## Ddx21, Nucleolar RNA helicase 2, Mus musculus [Q9JIK5] (entries 1 to 252 of 505)

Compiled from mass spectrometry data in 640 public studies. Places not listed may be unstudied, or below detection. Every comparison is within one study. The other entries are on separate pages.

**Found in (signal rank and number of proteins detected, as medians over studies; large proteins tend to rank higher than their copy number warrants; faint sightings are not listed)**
• B16-F10 cells — rank 30 of 7400 (1 study)
• E0771 cells — rank 39 of 6000 (1 study)
• KP-1 cells — rank 33 of 3600 (1 study)
• activated B cells — rank 52 of 7800 (2 studies, 47 to 56)
• colon epithelium (Mus musculus with Citrobacter rodentium) — rank 47 of 6300 (1 study)
• muscle satellite cells — rank 31 of 2700 (1 study)
• N9 microglia — rank 49 of 6300 (1 study)
• LLC cells — rank 48 of 5500 (1 study)
• NSC-34 cells — rank 57 of 6300 (1 study)
• ML-1 cells — rank 63 of 7000 (1 study)
• lymph node T cells — rank 65 of 7000 (1 study)
• KPK cells — rank 48 of 3700 (1 study)
• Hoxb8-FL cells — rank 50 of 2600 (1 study)
• Th2 cells — rank 88 of 7200 (2 studies, 47 to 130)
• MH22a cells — rank 87 of 6300 (1 study)
• B16 cells — rank 85 of 5600 (1 study)
• gastruloids — rank 85 of 5000 (1 study)
• T-cell blasts — rank 82 of 4100 (1 study)
• blood progenitor cells — rank 130 of 8300 (1 study)
• preCFU-E bone marrow progenitors — rank 100 of 4400 (1 study)
• Ba/F3 cells — rank 110 of 4900 (3 studies, 90 to 180)
• spinal cord neural stem cells — rank 120 of 5400 (1 study)
• spermatogonia — rank 120 of 5900 (2 studies, 61 to 180)
• cytotoxic T cells — rank 130 of 6600 (5 studies, 98 to 130)
• spleen B cells — rank 120 of 5900 (2 studies, 110 to 140)
• embryo head — rank 150 of 7400 (1 study)
• B cells — rank 140 of 6000 (3 studies, 71 to 190)
• CGR8 cells — rank 150 of 6000 (1 study)
• head — rank 150 of 5800 (1 study)
• CLU177 cells — rank 130 of 4100 (1 study)
• T cells — rank 150 of 5100 (4 studies, 90 to 320)
• retinal progenitor cells — rank 150 of 4700 (1 study)
• induced regulatory T cells — rank 140 of 3800 (1 study)
• naive CD8+ T cells — rank 150 of 4700 (2 studies, 120 to 190)
• embryonic stem cells — rank 160 of 4900 (26 studies, middle half 95 to 340)
• preMegE bone marrow progenitors — rank 150 of 4200 (1 study)
• MutuDC cells — rank 180 of 6400 (1 study)
• CD8+ T cells — rank 190 of 6500 (15 studies, middle half 130 to 300)
• fibroblasts — rank 190 of 6400 (2 studies, 100 to 270)
• bone marrow pro/pre-B cells — rank 150 of 4200 (1 study)
• primary myoblasts — rank 170 of 5000 (2 studies, 70 to 270)
• Neuro-2a cells — rank 170 of 5200 (4 studies, 91 to 410)
• lineage-negative bone marrow cells — rank 150 of 4000 (1 study)
• pluripotent stem cells — rank 210 of 7000 (1 study)
• spinal cord stem cell cultures — rank 180 of 4900 (1 study)
• LM3 cells — rank 210 of 5800 (1 study)
• hepatoma cells — rank 260 of 8600 (1 study)
• dendritic cells — rank 66 of 560 (1 study)
• MEF cells — rank 200 of 5100 (1 study)
• Pfa1 cells — rank 180 of 4100 (1 study)
• pancreatic cancer organoids — rank 220 of 5100 (1 study)
• lung tumor-derived cells — rank 130 of 1800 (1 study)
• Th17 cells — rank 200 of 4600 (2 studies, 140 to 260)
• spermatocytes — rank 270 of 7000 (1 study)
• anterior presomitic mesoderm — rank 280 of 7500 (1 study)
• blastocyst — rank 210 of 4200 (5 studies, 180 to 780)
• leukemia stem cells — rank 260 of 6100 (2 studies, 120 to 400)
• colon epithelial cells — rank 240 of 4700 (5 studies, 120 to 1200)
• AML cells — rank 270 of 5600 (1 study)
• J774A.1 cells — rank 200 of 3200 (2 studies, 160 to 250)
• activated CD4+ T cells — rank 250 of 4600 (2 studies, 220 to 270)
• IMG microglial cells — rank 340 of 7700 (2 studies, 330 to 340)
• muscle stem cells — rank 300 of 5900 (2 studies, 180 to 420)
• LSK hematopoietic stem and progenitor cells — rank 150 of 1500 (1 study)
• NIH-3T3 cells — rank 260 of 4300 (9 studies, middle half 240 to 320)
• BV-2 cells — rank 310 of 6000 (5 studies, 75 to 1200)
• posterior presomitic mesoderm — rank 340 of 7400 (1 study)
• somites — rank 340 of 7500 (1 study)
• hematopoietic stem cells — rank 160 of 1500 (3 studies, 150 to 250)
• osteoclasts — rank 240 of 3400 (1 study)
• CT26 cells — rank 190 of 2100 (1 study)
• kidney medullary cells — rank 260 of 4200 (1 study)
• splenic CD4+ T cells — rank 180 of 1700 (1 study)
• fetal liver HSPCs — rank 270 of 3800 (1 study)
• BMA3.1A7 cells — rank 330 of 5500 (1 study)
• lung adenocarcinoma cells — rank 330 of 5500 (1 study)
• CD4+ T cells — rank 350 of 6100 (9 studies, middle half 170 to 390)
• Y1 cells — rank 270 of 3400 (1 study)
• naive CD4+ T cells — rank 280 of 3500 (4 studies, 120 to 690)
• pericytes — rank 340 of 5000 (1 study)
• thymus — rank 430 of 7900 (2 studies, 340 to 520)
• hematopoietic progenitor cells — rank 400 of 6600 (1 study)
• cancer-associated fibroblasts — rank 370 of 5500 (1 study)
• cortical neurons (Mus musculus with West Nile virus) — rank 360 of 4800 (1 study)
• embryonic fibroblasts — rank 360 of 4800 (26 studies, middle half 210 to 720)
• bone marrow monocytes — rank 330 of 4100 (1 study)
• RAW264.7 cells — rank 320 of 3800 (6 studies, 180 to 520)
• RAW264.7 cells (Mus musculus with Streptococcus suis) — rank 280 of 2800 (1 study)
• neuroblastoma tumor — rank 480 of 8200 (2 studies, 240 to 720)
• mIMCD-3 cells — rank 390 of 5100 (2 studies, 110 to 680)
• immortalized macrophages — rank 330 of 3400 (2 studies, 180 to 470)
• liver sinusoidal endothelial cells — rank 450 of 6500 (1 study)
• spleen — rank 460 of 6300 (12 studies, middle half 350 to 630)
• natural killer cells — rank 390 of 4600 (2 studies, 140 to 640)
• AML12 cells — rank 370 of 4100 (3 studies, 190 to 390)
• activated splenocytes — rank 420 of 5000 (1 study)
• neocortex — rank 430 of 5100 (1 study)
• glomerular endothelial cells — rank 390 of 4000 (1 study)
• Pfa1 embryonic fibroblasts — rank 280 of 1900 (1 study)
• marginal zone B cells — rank 440 of 4900 (1 study)
• splenic marginal zone B cells — rank 450 of 4900 (1 study)
• jejunum — rank 470 of 5400 (3 studies, 460 to 1100)
• intestinal organoids — rank 440 of 4600 (3 studies, 200 to 600)
• neural stem cells — rank 390 of 3600 (4 studies, 310 to 650)
• bone marrow inflammatory monocytes — rank 540 of 6700 (1 study)
• Hoxb8 progenitor cells — rank 460 of 4800 (1 study)
• lung tumor — rank 480 of 5000 (2 studies, 280 to 670)
• TtT/GF cells — rank 300 of 2000 (1 study)
• glomeruli — rank 680 of 9700 (1 study)
• NCU10K cells — rank 420 of 3600 (1 study)
• neural progenitor cells — rank 480 of 4600 (2 studies, 190 to 770)
• immortalized bone marrow-derived macrophages — rank 470 of 4400 (5 studies, 140 to 620)
• C2C12 myotubes — rank 520 of 5400 (2 studies, 260 to 780)
• peritoneal exudate cells — rank 500 of 4700 (1 study)
• colon (Mus musculus with Citrobacter rodentium) — rank 500 of 4700 (1 study)
• 8-cell embryo — rank 470 of 3900 (2 studies, 450 to 480)
• C2C12 cells — rank 580 of 6100 (2 studies, 480 to 690)
• colon crypt stem cells — rank 310 of 1600 (1 study)
• mammary tumor cells — rank 420 of 2800 (2 studies, 220 to 620)
• kidney abscess (Mus musculus with Staphylococcus aureus) — rank 380 of 2100 (1 study)
• abscess interface (Mus musculus with Staphylococcus aureus) — rank 390 of 2200 (1 study)
• bEnd.3 cells — rank 610 of 5300 (2 studies, 400 to 820)
• morula — rank 340 of 1600 (3 studies, 340 to 390)
• J774A.1 cells (Mus musculus with Mycobacterium smegmatis) — rank 180 of 430 (1 study)
• back skin — rank 510 of 3600 (1 study)
• gastric epithelial cells — rank 570 of 4400 (1 study)
• tenocytes — rank 680 of 6200 (1 study)
• colon absorptive progenitor cells — rank 350 of 1600 (1 study)
• intestinal crypts — rank 530 of 3800 (2 studies, 520 to 540)
• cortical projection neurons — rank 340 of 1400 (1 study)
• iKras PDAC cells — rank 660 of 5100 (1 study)
• pelvis — rank 720 of 6100 (1 study)
• pancreatic epithelial cells — rank 680 of 5400 (1 study)
• alveolar macrophages — rank 610 of 4000 (1 study)
• preosteoclasts — rank 720 of 5600 (1 study)
• forearm bone — rank 780 of 6400 (1 study)
• macrophages — rank 730 of 5500 (2 studies, 720 to 740)
• small intestine epithelium — rank 640 of 4200 (2 studies, 580 to 710)
• intestinal epithelial cells — rank 850 of 7300 (1 study)
• femur — rank 790 of 6200 (1 study)
• forebrain — rank 870 of 7600 (1 study)
• liver endothelial cells — rank 640 of 4100 (1 study)
• bone marrow-derived macrophages — rank 720 of 5100 (11 studies, middle half 530 to 1200)
• cardiac endothelial cells — rank 470 of 2100 (1 study)
• RIL-175 cells — rank 460 of 1900 (1 study)
• cortical astrocytes — rank 850 of 6500 (1 study)
• neural retina — rank 840 of 6200 (2 studies, 690 to 990)
• lymph node fibroblastic reticular cells — rank 560 of 2800 (1 study)
• small cell lung cancer cells — rank 810 of 5700 (1 study)
• primary neurons — rank 1000 of 9200 (1 study)
• pancreatic cancer cells — rank 910 of 7100 (1 study)
• alveolar type 2 cells — rank 680 of 3700 (1 study)
• proximal colon — rank 870 of 5900 (1 study)
• Hepa 1-6 cells — rank 890 of 6100 (2 studies, 500 to 1300)
• dorsal root ganglion macrophages — rank 490 of 1900 (1 study)
• bone marrow — rank 770 of 4400 (4 studies, 470 to 850)
• spinal cord macrophages — rank 1100 of 8400 (1 study)
• γδT17 cells — rank 910 of 6100 (1 study)
• cortical neurons — rank 840 of 5200 (8 studies, middle half 640 to 1400)
• lung fibroblasts — rank 980 of 7100 (1 study)
• peritoneal mast cells — rank 810 of 4700 (1 study)
• kidney glomerulus — rank 1100 of 8800 (1 study)
• paw skin — rank 980 of 6900 (2 studies, 950 to 1000)
• ileum — rank 740 of 3800 (2 studies, 680 to 800)
• embryo — rank 880 of 5400 (2 studies, 130 to 1600)
• pancreas — rank 1000 of 7000 (3 studies, 760 to 1600)
• colon enterocytes — rank 460 of 1500 (1 study)
• cardiac outflow tract — rank 950 of 6200 (1 study)
• embryonic cerebral cortex — rank 950 of 6200 (2 studies, 880 to 1000)
• distal colon — rank 940 of 6000 (1 study)
• blood basophils — rank 740 of 3700 (1 study)
• mesangial cells — rank 720 of 3500 (1 study)
• mast cells — rank 1000 of 6600 (1 study)
• MPC3 cells — rank 640 of 2500 (1 study)
• tail tendon — rank 610 of 2300 (1 study)
• calvaria — rank 860 of 4600 (1 study)
• inhibitory forebrain neurons — rank 790 of 3800 (1 study)
• microglia — rank 1000 of 6000 (9 studies, middle half 700 to 1500)
• rod photoreceptors — rank 430 of 1100 (1 study)
• splenic red pulp macrophages — rank 1100 of 6400 (1 study)
• ovary — rank 1100 of 6900 (2 studies, 600 to 1600)
• cecal submucosal edema — rank 610 of 2100 (1 study)
• diaphragm — rank 1100 of 6100 (1 study)
• activated T cells — rank 660 of 2300 (1 study)
• Paneth cells — rank 960 of 4600 (1 study)
• Paneth cells (Mus musculus with Salmonella enterica) — rank 980 of 4600 (1 study)
• pre-B cells — rank 790 of 3000 (2 studies, 120 to 1500)
• EpH4 cells — rank 620 of 1800 (1 study)
• hepatocytes — rank 1100 of 5300 (4 studies, 270 to 1500)
• colon secretory progenitor cells — rank 500 of 1100 (1 study)
• cortical thymic epithelial cells — rank 830 of 2900 (1 study)
• cortical GFP-negative cells — rank 960 of 3900 (2 studies, 580 to 1300)
• blood myeloid cells — rank 1200 of 6000 (1 study)
• podocytes — rank 1100 of 5500 (2 studies, 650 to 1600)
• small intestine — rank 1200 of 6000 (2 studies, 980 to 1400)
• kidney cortex — rank 660 of 1800 (1 study)
• hepatocellular carcinoma tumor — rank 540 of 1100 (1 study)
• oocytes — rank 1000 of 3900 (2 studies, 590 to 1500)
• intestinal crypt (Paneth cell-enriched) — rank 520 of 1000 (1 study)
• back skin dermis — rank 740 of 1900 (1 study)
• glomerulus — rank 1100 of 4200 (5 studies, 870 to 1900)
• visceral adipose tissue — rank 1600 of 8700 (1 study)
• astrocytes — rank 1500 of 6800 (2 studies, 770 to 2200)
• bone marrow stromal cells — rank 510 of 800 (1 study)
• forepaw — rank 1100 of 3500 (1 study)
• skin — rank 930 of 2600 (3 studies, 800 to 1100)
• Hoxb8-derived macrophages — rank 1300 of 5100 (2 studies, 1300 to 1400)
• subcutaneous adipose tissue — rank 1800 of 8700 (1 study)
• bone marrow-derived dendritic cells (Mus musculus with Murine coronavirus) — rank 980 of 2600 (1 study)
• peritoneal macrophages — rank 1600 of 6800 (1 study)
• intestine — rank 1500 of 6000 (4 studies, 630 to 3000)
• heart left ventricle — rank 1400 of 5000 (3 studies, 1200 to 2700)
• cecum — rank 1300 of 4200 (1 study)
• retina — rank 1300 of 4500 (12 studies, middle half 830 to 1600)
• stomach — rank 1700 of 7700 (3 studies, 1600 to 1900)
• colon — rank 1200 of 3700 (10 studies, middle half 950 to 1500)
• large intestine — rank 1700 of 7300 (1 study)
• ear dermis — rank 900 of 2000 (1 study)
• lung — rank 1600 of 5700 (19 studies, middle half 1200 to 2000)
• intestinal smooth muscle — rank 640 of 960 (1 study)
• round spermatids — rank 1600 of 6100 (2 studies, 1200 to 2100)
• bone marrow-derived dendritic cells — rank 1100 of 2900 (2 studies, 1100 to 1200)
• cultured microglia — rank 1800 of 7000 (1 study)
• 3T3-L1 adipocytes — rank 1200 of 3000 (1 study)
• kidney — rank 1700 of 5800 (19 studies, middle half 1300 to 2400)
• cardiomyocytes — rank 1700 of 5800 (2 studies, 1500 to 1900)
• liver — rank 1600 of 5100 (78 studies, middle half 1200 to 1900)
• testis — rank 1800 of 6600 (6 studies, 640 to 3300)
• pancreatic islets — rank 1800 of 5900 (5 studies, 940 to 2200)
• Hoxb8-derived neutrophils — rank 1500 of 3900 (1 study)
• quadriceps muscle — rank 1600 of 4700 (2 studies, 1400 to 1800)
• primary hepatocytes — rank 1700 of 4900 (2 studies, 1200 to 2200)
• pulmonary artery smooth muscle cells — rank 1100 of 2200 (1 study)
• gonadal white adipocytes — rank 2100 of 7600 (1 study)
• liver-recruited macrophages — rank 1700 of 4600 (1 study)
• forebrain excitatory neurons — rank 1800 of 4700 (1 study)
• sublingual gland — rank 1600 of 3900 (1 study)
• oocytes and preimplantation embryos — rank 1300 of 2600 (1 study)
• adipose tissue — rank 2100 of 6500 (1 study)
• bone marrow neutrophils — rank 1700 of 4000 (3 studies, 1400 to 1700)
• thoracic aorta — rank 2400 of 7900 (1 study)
• lens — rank 1500 of 3100 (2 studies, 1300 to 1700)
• MIN6 cells — rank 2000 of 5600 (2 studies, 1600 to 2500)
• aorta — rank 1800 of 4000 (2 studies, 1600 to 2000)
• muscle — rank 1700 of 3500 (2 studies, 1600 to 1700)
• submandibular gland — rank 1700 of 3900 (1 study)
• subcutaneous white adipose tissue — rank 2400 of 7100 (2 studies, 2300 to 2500)
• cortical cultures — rank 1500 of 2700 (2 studies, 420 to 2500)
• nucleus pulposus — rank 1900 of 4300 (1 study)
• kidney tubules — rank 2300 of 6100 (2 studies, 2100 to 2500)
• brain endothelial cells — rank 1900 of 4300 (5 studies, 280 to 2400)
• lung neutrophils — rank 1900 of 4000 (2 studies, 1500 to 2300)